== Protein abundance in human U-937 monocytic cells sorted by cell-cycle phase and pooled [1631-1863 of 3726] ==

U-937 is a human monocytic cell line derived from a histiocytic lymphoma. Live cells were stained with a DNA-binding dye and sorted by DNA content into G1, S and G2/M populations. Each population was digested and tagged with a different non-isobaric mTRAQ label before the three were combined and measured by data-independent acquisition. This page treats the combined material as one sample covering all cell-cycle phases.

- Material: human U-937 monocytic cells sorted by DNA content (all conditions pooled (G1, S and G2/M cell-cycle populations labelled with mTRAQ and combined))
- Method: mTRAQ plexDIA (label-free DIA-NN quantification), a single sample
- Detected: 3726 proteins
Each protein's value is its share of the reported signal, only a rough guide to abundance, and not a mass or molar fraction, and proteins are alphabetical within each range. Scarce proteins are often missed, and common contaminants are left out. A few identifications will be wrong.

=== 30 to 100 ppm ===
- AAK1 [Q2M2I8]
- ACOT13 [Q9NPJ3]
- ALDH16A1 [Q8IZ83]
- AP1M1 [Q9BXS5]
- AP2A1 [O95782]
- ARF6 [P62330]
- ARL6IP5 [O75915]
- ATP2A2 [P16615]
- ATXN10 [Q9UBB4]
- BABAM1 [Q9NWV8]
- BASP1 [P80723]
- BCAT2 [O15382]
- CAPN2 [P17655]
- CCDC124 [Q96CT7]
- CCDC6 [Q16204]
- CCNA2 [P20248]
- CEP170 [Q5SW79]
- CETN2 [P41208]
- CHERP [Q8IWX8]
- CHMP5 [Q9NZZ3]
- CHTOP [Q9Y3Y2]
- CLYBL [Q8N0X4]
- CPNE1 [Q99829]
- CRKL [P46109]
- CSNK2A2 [P19784]
- CTH [P32929]
- CTSA [P10619]
- CTSZ [Q9UBR2]
- CZIB [Q9NWV4]
- DBNL [Q9UJU6]
- DDX47 [Q9H0S4]
- DDX50 [Q9BQ39]
- DENR [O43583]
- DHX29 [Q7Z478]
- DNAJC10 [Q8IXB1]
- DNAJC7 [Q99615]
- DNTTIP2 [Q5QJE6]
- ECHDC1 [Q9NTX5]
- ECI1 [P42126]
- EHD1 [Q9H4M9]
- EIF2B2 [P49770]
- EIF4G2 [P78344]
- EPDR1 [Q9UM22]
- ERO1A [Q96HE7]
- ESYT1 [Q9BSJ8]
- ETF1 [P62495]
- EVL [Q9UI08]
- FAM98A [Q8NCA5]
- FXR1 [P51114]
- GAA [P10253]
- GAK [O14976]
- GAPVD1 [Q14C86]
- GATAD2A [Q86YP4]
- GCDH [Q92947]
- GDI1 [P31150]
- GID8 [Q9NWU2]
- GMNN [O75496]
- GNPNAT1 [Q96EK6]
- GPALPP1 [Q8IXQ4]
- GPD2 [P43304]
- GPN1 [Q9HCN4]
- GSPT2 [Q8IYD1]
- GSS [P48637]
- GTF2A1 [P52655]
- H2AC21 [Q8IUE6]
- HACD3 [Q9P035]
- HBS1L [Q9Y450]
- HDGFL2 [Q7Z4V5]
- HEBP2 [Q9Y5Z4]
- HEXIM1 [O94992]
- HGH1 [Q9BTY7]
- HIBADH [P31937]
- HIBCH [Q6NVY1]
- HK1 [P19367]
- HK2 [P52789]
- HMGCS1 [Q01581]
- HSPA14 [Q0VDF9]
- HSPBP1 [Q9NZL4]
- IL18 [Q14116]
- INPP5D [Q92835]
- INTS3 [Q68E01]
- JUP [P14923]
- KIFC1 [Q9BW19]
- KRR1 [Q13601]
- LMAN2L [Q9H0V9]
- LSM1 [O15116]
- LUC7L3 [O95232]
- LZIC [Q8WZA0]
- MAD1L1 [Q9Y6D9]
- MBNL1 [Q9NR56]
- MIX23 [Q4VC31]
- MMUT [P22033]
- MPP1 [Q00013]
- MRPL38 [Q96DV4]
- MT-CO2 [P00403]
- MYO1F [O00160]
- MYO1G [B0I1T2]
- NAPG [Q99747]
- NCAPG [Q9BPX3]
- NDRG1 [Q92597]
- NDUFA9 [Q16795]
- NDUFB1 [O75438]
- NDUFB10 [O96000]
- NDUFB11 [Q9NX14]
- NECAP2 [Q9NVZ3]
- NNT [Q13423]
- NOP16 [Q9Y3C1]
- NUBP2 [Q9Y5Y2]
- NUDCD1 [Q96RS6]
- NUP153 [P49790]
- NUP210 [Q8TEM1]
- NUP35 [Q8NFH5]
- NVL [O15381]
- OGFR [Q9NZT2]
- PACSIN2 [Q9UNF0]
- PATL1 [Q86TB9]
- PDLIM2 [Q96JY6]
- PEX19 [P40855]
- PFDN4 [Q9NQP4]
- PGRMC1 [O00264]
- PLD3 [Q8IV08]
- PLRG1 [O43660]
- PMM2 [O15305]
- PMPCA [Q10713]
- PMVK [Q15126]
- POFUT1 [Q9H488]
- POGLUT3 [Q7Z4H8]
- POLDIP2 [Q9Y2S7]
- POLDIP3 [Q9BY77]
- POLE3 [Q9NRF9]
- POLR1D [P0DPB6]
- POLR1G [O15446]
- POLR2E [P19388]
- POR [P16435]
- PPID [Q08752]
- PPIL1 [Q9Y3C6]
- PPP1CA [P62136]
- PPP3R1 [P63098]
- PPP5C [P53041]
- PPP6C [O00743]
- PPP6R1 [Q9UPN7]
- PQBP1 [O60828]
- PRCP [P42785]
- PRKCB [P05771]
- PRPF3 [O43395]
- PRPS1 [P60891]
- PSMD10 [O75832]
- PTPA [Q15257]
- PTPN7 [P35236]
- RAB10 [P61026]
- RAB32 [Q13637]
- RAB3D [O95716]
- RAB44 [Q7Z6P3]
- RABEP1 [Q15276]
- RAD21 [O60216]
- RAD50 [Q92878]
- RALA [P11233]
- RAP2B [P61225]
- RASAL3 [Q86YV0]
- RBM26 [Q5T8P6]
- RCN2 [Q14257]
- RECQL [P46063]
- RECQL5 [O94762]
- REXO2 [Q9Y3B8]
- RIF1 [Q5UIP0]
- RNASE3 [P12724]
- RRP12 [Q5JTH9]
- RRP1B [Q14684]
- SAR1A [Q9NR31]
- SASH3 [O75995]
- SBDS [Q9Y3A5]
- SCAF1 [Q9H7N4]
- SCAF4 [O95104]
- SCFD1 [Q8WVM8]
- SEC13 [P55735]
- SEC24D [O94855]
- SEH1L [Q96EE3]
- SELENOF [O60613]
- SF3A2 [Q15428]
- SF3B4 [Q15427]
- SF3B5 [Q9BWJ5]
- SKA3 [Q8IX90]
- SKAP2 [O75563]
- SLC1A4 [P43007]
- SLC25A24 [Q6NUK1]
- SLC44A1 [Q8WWI5]
- SLC4A2 [P04920]
- SLTM [Q9NWH9]
- SMAP2 [Q8WU79]
- SMARCE1 [Q969G3]
- SNX8 [Q9Y5X2]
- SOAT1 [P35610]
- SPCS2 [Q15005]
- SRGN [P10124]
- SRP68 [Q9UHB9]
- SS18 [Q15532]
- SSR4 [P51571]
- STK10 [O94804]
- SUCLG2 [Q96I99]
- TACC3 [Q9Y6A5]
- TAF15 [Q92804]
- TAP1 [Q03518]
- TAPBP [O15533]
- TEX10 [Q9NXF1]
- THOC3 [Q96J01]
- TIAL1 [Q01085]
- TK1 [P04183]
- TM9SF2 [Q99805]
- TMED4 [Q7Z7H5]
- TMX1 [Q9H3N1]
- TMX2 [Q9Y320]
- TNS3 [Q68CZ2]
- TOMM5 [Q8N4H5]
- TOR1AIP1 [Q5JTV8]
- TRMT6 [Q9UJA5]
- TUBB3 [Q13509]
- TXN2 [Q99757]
- U2AF1 [Q01081]
- UBE2A [P49459]
- UBE2E1 [P51965]
- UBE2J1 [Q9Y385]
- UBE2K [P61086]
- UBE2L6 [O14933]
- UBFD1 [O14562]
- UBTF [P17480]
- UBXN1 [Q04323]
- UHRF1 [Q96T88]
- UQCRB [P14927]
- UTP15 [Q8TED0]
- VPS35 [Q96QK1]
- VPS36 [Q86VN1]
- WASF2 [Q9Y6W5]
- WDR77 [Q9BQA1]